== purL (Phosphoribosylformylglycinamidine synthase), Bordetella pertussis ==

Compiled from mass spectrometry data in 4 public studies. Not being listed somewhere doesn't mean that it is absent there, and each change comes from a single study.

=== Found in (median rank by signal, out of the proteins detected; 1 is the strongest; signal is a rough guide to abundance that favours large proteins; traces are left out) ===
cultured cells; rank 680 of 1500 (3 studies, 360 to 1200)

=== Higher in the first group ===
Bordetella pertussis Tohama I cultured in Steiner-Scholte medium | hfq deletion vs wild type, both in iron-replete medium | 2.2-fold (n=4)
Bordetella pertussis Tohama I cultured in Steiner-Scholte medium | iron-depleted vs iron-replete medium, wild type | 4.1-fold (n=4)
Bordetella pertussis Tohama I cultured in Steiner-Scholte medium | iron-depleted vs iron-replete medium, hfq mutant | 1.8-fold (n=4)

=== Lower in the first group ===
Bordetella pertussis Tohama I bacterial cells grown in Stainer-Scholte medium | JN1 rplN 5'-UTR mutant vs wild type | 2.4-fold (n=3)